## Sus scrofa Muscleblind like splicing regulator 2 (MBNL2) [A0A5G2RE09]

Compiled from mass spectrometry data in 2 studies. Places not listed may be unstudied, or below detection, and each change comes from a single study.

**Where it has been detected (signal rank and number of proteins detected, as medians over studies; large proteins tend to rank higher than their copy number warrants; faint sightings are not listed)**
- pituitary gland | rank 1800 of 6400 (1 study)
- cerebral cortex | rank 2700 of 4600 (1 study)
- caudate nucleus | rank 3500 of 5100 (1 study)